# Gasterosteus aculeatus G3NH29, 14_3_3 domain-containing protein

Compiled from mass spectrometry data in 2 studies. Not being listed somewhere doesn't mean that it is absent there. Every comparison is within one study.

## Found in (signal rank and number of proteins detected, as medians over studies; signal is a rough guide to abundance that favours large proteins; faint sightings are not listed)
• body cavity fluid: #53 of 150 (1 study)
• body cavity fluid (Gasterosteus aculeatus with Schistocephalus solidus): #70 of 180 (1 study)
• gill: #240 of 1200 (1 study)